== GDI0354, Putative periplasmic binding proteins, Gluconacetobacter diazotrophicus ==

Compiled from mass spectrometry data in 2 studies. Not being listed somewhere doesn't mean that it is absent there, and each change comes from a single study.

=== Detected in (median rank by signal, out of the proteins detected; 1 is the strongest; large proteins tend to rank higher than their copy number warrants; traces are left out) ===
- cultured cells — no. 44 of 690 (1 study)

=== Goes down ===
- Gluconacetobacter diazotrophicus PAL5 cells grown to exponential phase; 2.5 mM CoCl2 vs untreated: 1.6-fold (n=3)
- Gluconacetobacter diazotrophicus PAL5 cell cultures; 3.5 mM zinc chloride (12 h) vs untreated: 2.8-fold (n=3)